Homo sapiens LRRC71 – Leucine-rich repeat-containing protein 71

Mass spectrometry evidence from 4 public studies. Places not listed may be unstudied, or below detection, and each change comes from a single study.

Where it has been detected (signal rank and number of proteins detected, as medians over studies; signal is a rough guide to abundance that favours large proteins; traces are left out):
* sperm — rank 2800 of 6800 (2 studies, 1900 to 3600)
* nasal epithelium ALI culture — rank 2300 of 4300 (1 study)
* bronchoalveolar lavage fluid — rank 2400 of 4600 (1 study)
* nasal epithelium ALI culture (Homo sapiens with Severe acute respiratory syndrome coronavirus 2) — rank 2400 of 4300 (1 study)